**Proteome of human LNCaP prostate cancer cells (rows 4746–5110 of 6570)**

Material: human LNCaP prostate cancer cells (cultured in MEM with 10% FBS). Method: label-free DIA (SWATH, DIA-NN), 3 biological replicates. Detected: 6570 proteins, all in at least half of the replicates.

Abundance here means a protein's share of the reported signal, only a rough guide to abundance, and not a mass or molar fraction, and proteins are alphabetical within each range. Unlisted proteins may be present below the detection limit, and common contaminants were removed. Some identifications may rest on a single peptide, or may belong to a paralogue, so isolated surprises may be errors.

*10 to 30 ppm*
ABLIM1 (Actin-binding LIM protein 1)
ABRAXAS2 (BRISC complex subunit Abraxas 2)
ACTMAP (Actin maturation protease)
AFDN (Afadin)
AFMID (Kynurenine formamidase)
AGO1 (Protein argonaute-1)
ALKBH4 (Alpha-ketoglutarate-dependent dioxygenase alkB homolog 4)
ANAPC2 (Anaphase-promoting complex subunit 2)
AP1S3 (AP-1 complex subunit sigma-3)
ARAP1 (Arf-GAP with Rho-GAP domain, ANK repeat and PH domain-containing protein 1)
ARHGAP18 (Rho GTPase-activating protein 18)
ARHGEF11 (Rho guanine nucleotide exchange factor 11)
ARMC9 (LisH domain-containing protein ARMC9)
ASF1B (Histone chaperone ASF1B)
ATG101 (Autophagy-related protein 101)
ATG16L1 (Autophagy-related protein 16-1)
ATP9A (Probable phospholipid-transporting ATPase IIA)
ATR (Serine/threonine-protein kinase ATR)
AURKB (Aurora kinase B)
B3GLCT (Beta-1,3-glucosyltransferase)
BAZ1B (Tyrosine-protein kinase BAZ1B)
BCAS3 (BCAS3 microtubule associated cell migration factor)
BMI1/PCGF2 (Polycomb complex protein BMI-1)
BOD1L1 (Biorientation of chromosomes in cell division protein 1-like 1)
BORCS7 (BLOC-1-related complex subunit 7)
BPGM (Bisphosphoglycerate mutase)
BRD3 (Bromodomain-containing protein 3)
BRD8 (Bromodomain-containing protein 8)
BSDC1 (BSD domain-containing protein 1)
C18orf32 (UPF0729 protein C18orf32)
C19orf12 (Protein C19orf12)
C2CD5 (C2 domain-containing protein 5)
C2orf49 (Ashwin)
C7orf25 (UPF0415 protein C7orf25)
C8orf33 (UPF0488 protein C8orf33)
CAMSAP3 (Calmodulin-regulated spectrin-associated protein 3)
CAPN5 (Calpain-5)
CAST (Calpastatin)
CCDC127 (Coiled-coil domain-containing protein 127)
CCDC137 (Coiled-coil domain-containing protein 137)
CCDC85C (Coiled-coil domain-containing protein 85C)
CCDC88C (Protein Daple)
CCDC90B (Coiled-coil domain-containing protein 90B, mitochondrial)
CCNY (Cyclin-Y)
CDC34 (Ubiquitin-conjugating enzyme E2 R1)
CDC37L1 (Hsp90 co-chaperone Cdc37-like 1)
CDC40 (Pre-mRNA-processing factor 17)
CDC42BPG (Serine/threonine-protein kinase MRCK gamma)
CDC42EP4 (Cdc42 effector protein 4)
CDK5RAP1 (Mitochondrial tRNA methylthiotransferase CDK5RAP1)
CENPF (Centromere protein F)
CEP131 (Centrosomal protein of 131 kDa)
CEP41 (Centrosomal protein of 41 kDa)
CES2 (Cocaine esterase)
CHAC2 (Glutathione-specific gamma-glutamylcyclotransferase 2)
CHML (Rab proteins geranylgeranyltransferase component A 2)
CHMP2B (Charged multivesicular body protein 2b)
CHMP4C (Charged multivesicular body protein 4c)
CHPF (Chondroitin sulfate synthase 2)
CIB1 (Calcium and integrin-binding protein 1)
CIP2A (Protein CIP2A)
CIT (Citron Rho-interacting kinase)
CLCN7 (H(+)/Cl(-) exchange transporter 7)
CLDN3 (Claudin-3)
COA1 (Cytochrome c oxidase assembly factor 1 homolog)
COL6A1 (Collagen alpha-1(VI) chain)
CORO2A (Coronin-2A)
CORO7 (Coronin-7)
COX14 (Cytochrome c oxidase assembly protein COX14)
CRIP2 (Cysteine-rich protein 2)
CRYBG1 (Beta/gamma crystallin domain-containing protein 1)
CYFIP2 (Cytoplasmic FMR1-interacting protein 2)
CYSTM1 (Cysteine-rich and transmembrane domain-containing protein 1)
DAGLB (Diacylglycerol lipase-beta)
DAPK3 (Death-associated protein kinase 3)
DCUN1D4 (DCN1-like protein 4)
DDX10 (Probable ATP-dependent RNA helicase DDX10)
DENND4C (DENN domain-containing protein 4C)
DERA (Deoxyribose-phosphate aldolase)
DGKE (Diacylglycerol kinase epsilon)
DGKH (Diacylglycerol kinase eta)
DHRS11 (Dehydrogenase/reductase SDR family member 11)
DIP2A (Disco-interacting protein 2 homolog A)
DLGAP4 (Disks large-associated protein 4)
DPAGT1 (UDP-N-acetylglucosamine--dolichyl-phosphate N-acetylglucosaminephosphotransferase)
DPP8 (Dipeptidyl peptidase 8)
DSCC1 (Sister chromatid cohesion protein DCC1)
DTD2 (D-aminoacyl-tRNA deacylase 2)
DTWD2 (tRNA-uridine aminocarboxypropyltransferase 2)
EED (Polycomb protein EED)
EFR3A (Protein EFR3 homolog A)
EFS (Embryonal Fyn-associated substrate)
EHMT2 (Histone-lysine N-methyltransferase EHMT2)
EIF2D (Eukaryotic translation initiation factor 2D)
ELP5 (Elongator complex protein 5)
ENTPD6 (Ectonucleoside triphosphate diphosphohydrolase 6)
EOGT (EGF domain-specific O-linked N-acetylglucosamine transferase)
EP300 (Histone acetyltransferase p300)
EPHA2 (Ephrin type-A receptor 2)
EPHB3 (Ephrin type-B receptor 3)
EPN3 (Epsin-3)
ERC1 (ELKS/Rab6-interacting/CAST family member 1)
ERCC1 (DNA excision repair protein ERCC-1)
ERCC6 (DNA excision repair protein ERCC-6)
ERLEC1 (Endoplasmic reticulum lectin 1)
ERO1B (ERO1-like protein beta)
EXOC6 (Exocyst complex component 6)
EZH2 (Histone-lysine N-methyltransferase EZH2)
FAM118B (Protein FAM118B)
FAM120B (Constitutive coactivator of peroxisome proliferator-activated receptor gamma)
FAM241B (Protein FAM241B)
FAM32A (Protein FAM32A)
FAM8A1 (Protein FAM8A1)
FERMT1 (Fermitin family homolog 1)
FN1 (Fibronectin)
FNDC3A (Fibronectin type-III domain-containing protein 3A)
FPGT (Fucose-1-phosphate guanylyltransferase)
FRYL (Protein furry homolog-like)
FTSJ1 (tRNA (cytidine(32)/guanosine(34)-2'-O)-methyltransferase)
GGA3 (ADP-ribosylation factor-binding protein GGA3)
GIT2 (ARF GTPase-activating protein GIT2)
GLB1L2 (Beta-galactosidase-1-like protein 2)
GMEB2 (Glucocorticoid modulatory element-binding protein 2)
GTF2H1 (General transcription factor IIH subunit 1)
GUF1 (Translation factor GUF1, mitochondrial)
HAUS5 (HAUS augmin-like complex subunit 5)
HAUS6 (HAUS augmin-like complex subunit 6)
HAUS7 (HAUS augmin-like complex subunit 7)
HAUS8 (HAUS augmin-like complex subunit 8)
HECTD3 (E3 ubiquitin-protein ligase HECTD3)
HELZ2 (3'-5' exoribonuclease HELZ2)
HERC3 (Probable E3 ubiquitin-protein ligase HERC3)
HGSNAT (Heparan-alpha-glucosaminide N-acetyltransferase)
HIF1AN (Hypoxia-inducible factor 1-alpha inhibitor)
HMG20B (SWI/SNF-related matrix-associated actin-dependent regulator of chromatin subfamily E member 1-related)
HMGCS2 (Hydroxymethylglutaryl-CoA synthase, mitochondrial)
HNF1A (Hepatocyte nuclear factor 1-alpha)
HOMER2 (Homer protein homolog 2)
HOOK2 (Protein Hook homolog 2)
HOXB13 (Homeobox protein Hox-B13)
HPGD (15-hydroxyprostaglandin dehydrogenase [NAD(+)])
IFRD1 (Interferon-related developmental regulator 1)
IFT172 (Intraflagellar transport protein 172 homolog)
IFT74 (Intraflagellar transport protein 74 homolog)
IFT81 (Intraflagellar transport protein 81 homolog)
INF2 (Inverted formin-2)
INTS12 (Integrator complex subunit 12)
INTS6 (Integrator complex subunit 6)
ITFG1 (T-cell immunomodulatory protein)
ITPRID2 (Protein ITPRID2)
ITSN1 (Intersectin-1)
KCNAB2 (Voltage-gated potassium channel subunit beta-2)
KDM2A (Lysine-specific demethylase 2A)
KEAP1 (Kelch-like ECH-associated protein 1)
KIDINS220 (Kinase D-interacting substrate of 220 kDa)
KIF11 (Kinesin-like protein KIF11)
KIF22 (Kinesin-like protein KIF22)
KIF2C (Kinesin-like protein KIF2C)
KIN (DNA/RNA-binding protein KIN17)
KNOP1 (Lysine-rich nucleolar protein 1)
KNSTRN (Small kinetochore-associated protein)
KRTCAP2 (Dolichyl-diphosphooligosaccharide--protein glycosyltransferase subunit KCP2)
LAGE3 (EKC/KEOPS complex subunit LAGE3)
LIG4 (DNA ligase 4)
LIPK (Lipase member K)
LLGL1 (Lethal(2) giant larvae protein homolog 1)
LRCH1 (Leucine-rich repeat and calponin homology domain-containing protein 1)
LRIG1 (Leucine-rich repeats and immunoglobulin-like domains protein 1)
LRRC41 (Leucine-rich repeat-containing protein 41)
LRWD1 (Leucine-rich repeat and WD repeat-containing protein 1)
MARVELD2 (MARVEL domain-containing protein 2)
MBD2 (Methyl-CpG-binding domain protein 2)
MCRIP1 (Mapk-regulated corepressor-interacting protein 1)
MED23 (Mediator of RNA polymerase II transcription subunit 23)
MED30 (Mediator of RNA polymerase II transcription subunit 30)
METTL9 (Protein-L-histidine N-pros-methyltransferase)
MFSD1 (Lysosomal dipeptide transporter MFSD1)
MICOS10 (MICOS complex subunit MIC10)
MICU2 (Calcium uptake protein 2, mitochondrial)
MLF2 (Myeloid leukemia factor 2)
MLST8 (Target of rapamycin complex subunit LST8)
MROH1 (Maestro heat-like repeat-containing protein family member 1)
MTCL2 (Microtubule cross-linking factor 2)
MTM1 (Myotubularin)
MTO1 (5-taurinomethyluridine-[tRNA] synthase subunit MTO1, mitochondrial)
MTR (Methionine synthase)
MTRR (Methionine synthase reductase)
MUL1 (Mitochondrial ubiquitin ligase activator of NFKB 1)
MUTYH (Adenine DNA glycosylase)
MVD (Diphosphomevalonate decarboxylase)
MYO3B (Myosin-IIIb)
MYO9B (Unconventional myosin-IXb)
NBEA (Neurobeachin)
NCOR1 (Nuclear receptor corepressor 1)
NCS1 (Neuronal calcium sensor 1)
NDST1 (Bifunctional heparan sulfate N-deacetylase/N-sulfotransferase 1)
NECTIN1 (Nectin-1)
NF2 (Merlin)
NMT2 (Glycylpeptide N-tetradecanoyltransferase 2)
NOL3 (Nucleolar protein 3)
NOM1 (Nucleolar MIF4G domain-containing protein 1)
NOPCHAP1 (NOP protein chaperone 1)
NSMCE1 (Non-structural maintenance of chromosomes element 1 homolog)
NSRP1 (Nuclear speckle splicing regulatory protein 1)
NUDT15 (Nucleotide triphosphate diphosphatase NUDT15)
NUDT18 (8-oxo-dGDP phosphatase NUDT18)
NXN (Nucleoredoxin)
OGDHL (2-oxoglutarate dehydrogenase-like, mitochondrial)
OSBPL3 (Oxysterol-binding protein-related protein 3)
OSCP1 (Protein OSCP1)
P4HTM (Transmembrane prolyl 4-hydroxylase)
PAN2 (PAN2-PAN3 deadenylation complex catalytic subunit PAN2)
PBXIP1 (Pre-B-cell leukemia transcription factor-interacting protein 1)
PCF11 (Pre-mRNA cleavage complex 2 protein Pcf11)
PDE4DIP (Myomegalin)
PEX10 (Peroxisome biogenesis factor 10)
PHAF1 (Phagosome assembly factor 1)
PHLDB2 (Pleckstrin homology-like domain family B member 2)
PI4K2B (Phosphatidylinositol 4-kinase type 2-beta)
PIGG (GPI ethanolamine phosphate transferase 2, catalytic subunit)
PIK3C3 (Phosphatidylinositol 3-kinase catalytic subunit type 3)
PIK3CD (Phosphatidylinositol 4,5-bisphosphate 3-kinase catalytic subunit delta isoform)
PIK3R2 (Phosphatidylinositol 3-kinase regulatory subunit beta)
PIK3R4 (Phosphoinositide 3-kinase regulatory subunit 4)
PLEKHF2 (Pleckstrin homology domain-containing family F member 2)
POGZ (Pogo transposable element with ZNF domain)
POLD3 (DNA polymerase delta subunit 3)
POLE4 (DNA polymerase epsilon subunit 4)
POLG (DNA polymerase subunit gamma-1)
POM121 (Nuclear envelope pore membrane protein POM 121)
POM121C (Nuclear envelope pore membrane protein POM 121C)
PPHLN1 (Periphilin-1)
PPM1F (Protein phosphatase 1F)
PPP1R3D (Protein phosphatase 1 regulatory subunit 3D)
PPP2R5A (Serine/threonine-protein phosphatase 2A 56 kDa regulatory subunit alpha isoform)
PPP4R3B (Serine/threonine-protein phosphatase 4 regulatory subunit 3B)
PRELID1 (PRELI domain-containing protein 1, mitochondrial)
PRNP (Major prion protein)
PROM2 (Prominin-2)
PRPF18 (Pre-mRNA-splicing factor 18)
PTPRJ (Receptor-type tyrosine-protein phosphatase eta)
PUM2 (Pumilio homolog 2)
RAB11A (Ras-related protein Rab-11A)
RAB11FIP1 (Rab11 family-interacting protein 1)
RAB27B (Ras-related protein Rab-27B)
RAB6D/RAB6C (Ras-related protein Rab-6D)
RABGEF1 (Rab5 GDP/GTP exchange factor)
RALB (Ras-related protein Ral-B)
RANBP10 (Ran-binding protein 10)
RAP2C (Ras-related protein Rap-2c)
RASEF (Ras and EF-hand domain-containing protein)
RBMX2 (RNA-binding motif protein, X-linked 2)
RBPJ (Recombining binding protein suppressor of hairless)
RCN3 (Reticulocalbin-3)
RECQL5 (ATP-dependent DNA helicase Q5)
REEP4 (Receptor expression-enhancing protein 4)
RFX1 (MHC class II regulatory factor RFX1)
RFX5 (DNA-binding protein RFX5)
RIOK2 (Serine/threonine-protein kinase RIO2)
RMC1 (Regulator of MON1-CCZ1 complex)
RMND5A (E3 ubiquitin-protein transferase RMND5A)
RNF123 (E3 ubiquitin-protein ligase RNF123)
RPAP1 (RNA polymerase II-associated protein 1)
RTF2 (Replication termination factor 2)
RXRA (Retinoic acid receptor RXR-alpha)
SACS (Sacsin)
SAMD1 (Sterile alpha motif domain-containing protein 1)
SAT2 (Thialysine N-epsilon-acetyltransferase)
SCAF1 (Splicing factor, arginine/serine-rich 19)
SCRN1 (Secernin-1)
SEC22A (Vesicle-trafficking protein SEC22a)
SEL1L3 (Protein sel-1 homolog 3)
SERF2 (Small EDRK-rich factor 2)
SEZ6L2 (Seizure 6-like protein 2)
SFSWAP (Splicing factor, suppressor of white-apricot homolog)
SGPP1 (Sphingosine-1-phosphate phosphatase 1)
SH3GLB1 (Endophilin-B1)
SIRT1 (NAD-dependent protein deacetylase sirtuin-1)
SLAIN1 (SLAIN motif-containing protein 1)
SLC19A2 (Thiamine transporter 1)
SLC25A44 (Solute carrier family 25 member 44)
SLC27A1 (Long-chain fatty acid transport protein 1)
SLC27A5 (Long-chain fatty acid transport protein 5)
SLC35F2 (Solute carrier family 35 member F2)
SLC37A3 (Sugar phosphate exchanger 3)
SLC37A4 (Glucose-6-phosphate exchanger SLC37A4)
SLC52A2 (Solute carrier family 52, riboflavin transporter, member 2)
SMARCA2 (SWI/SNF-related matrix-associated actin-dependent regulator of chromatin subfamily A member 2)
SMG5 (Nonsense-mediated mRNA decay factor SMG5)
SMG8 (Nonsense-mediated mRNA decay factor SMG8)
SNAPIN (SNARE-associated protein Snapin)
SNUPN (Snurportin-1)
SNX8 (Sorting nexin-8)
SORL1 (Sortilin-related receptor)
SPC24 (Kinetochore protein Spc24)
SPECC1 (Cytospin-B)
SSNA1 (Microtubule nucleation factor SSNA1)
SSX2IP (Afadin- and alpha-actinin-binding protein)
STAG1 (Cohesin subunit SA-1)
STX10 (Syntaxin-10)
STX3 (Syntaxin-3)
STXBP4 (Syntaxin-binding protein 4)
SUPT7L (STAGA complex 65 subunit gamma)
SUZ12 (Polycomb protein SUZ12)
SYNRG (Synergin gamma)
TAF15 (TATA-binding protein-associated factor 2N)
TAOK2 (Serine/threonine-protein kinase TAO2)
TAPT1 (Transmembrane anterior posterior transformation protein 1 homolog)
TC2N (Tandem C2 domains nuclear protein)
TDRD3 (Tudor domain-containing protein 3)
TEFM (Transcription elongation factor, mitochondrial)
TFCP2 (Alpha-globin transcription factor CP2)
TGFBRAP1 (Transforming growth factor-beta receptor-associated protein 1)
TMEM101 (Transmembrane protein 101)
TMEM120A (Transmembrane protein 120A)
TMEM181 (Transmembrane protein 181)
TMEM63B (Mechanosensitive cation channel TMEM63B)
TMPPE (Transmembrane protein with metallophosphoesterase domain)
TRABD (TraB domain-containing protein)
TRAPPC12 (Trafficking protein particle complex subunit 12)
TRAPPC13 (Trafficking protein particle complex subunit 13)
TRAPPC8 (Trafficking protein particle complex subunit 8)
TRIR (Telomerase RNA component interacting RNase)
TRMT10A (tRNA methyltransferase 10 homolog A)
TRPT1 (tRNA 2'-phosphotransferase 1)
TSC2 (Tuberin)
TSEN15 (tRNA-splicing endonuclease subunit Sen15)
TTI1 (TELO2-interacting protein 1 homolog)
TTI2 (TELO2-interacting protein 2)
TXNDC16 (Thioredoxin domain-containing protein 16)
UACA (Uveal autoantigen with coiled-coil domains and ankyrin repeats)
USP54 (Ubiquitin carboxyl-terminal hydrolase 54)
UXT (Protein UXT)
VPS26C (Vacuolar protein sorting-associated protein 26C)
VPS39 (Vam6/Vps39-like protein)
VPS41 (Vacuolar protein sorting-associated protein 41 homolog)
VPS50 (Syndetin)
VPS8 (Vacuolar protein sorting-associated protein 8 homolog)
VWA5B2 (von Willebrand factor A domain-containing protein 5B2)
WASHC2A (WASH complex subunit 2A)
WDR24 (GATOR2 complex protein WDR24)
WDR44 (WD repeat-containing protein 44)
WDR54 (WD repeat-containing protein 54)
WDR91 (WD repeat-containing protein 91)
WTAP (Pre-mRNA-splicing regulator WTAP)
XPC (DNA repair protein complementing XP-C cells)
XXYLT1 (Xyloside xylosyltransferase 1)
YBX2 (Y-box-binding protein 2)
YEATS4 (YEATS domain-containing protein 4)
YJU2 (Splicing factor YJU2)
YOD1 (Ubiquitin thioesterase OTU1)
ZC3H7B (Zinc finger CCCH domain-containing protein 7B)
ZCCHC3 (Zinc finger CCHC domain-containing protein 3)
ZCRB1 (Zinc finger CCHC-type and RNA-binding motif-containing protein 1)
ZDHHC17 (Palmitoyltransferase ZDHHC17)
ZDHHC21 (Palmitoyltransferase ZDHHC21)
ZDHHC3 (Palmitoyltransferase ZDHHC3)
ZFP91 (E3 ubiquitin-protein ligase ZFP91)
ZMAT2 (Zinc finger matrin-type protein 2)
ZNF217 (Zinc finger protein 217)
ZNF512 (Zinc finger protein 512)
ZNF592 (Zinc finger protein 592)
ZNF595 (Zinc finger protein 595)
ZSWIM8 (Zinc finger SWIM domain-containing protein 8)
ZYG11B (Protein zyg-11 homolog B)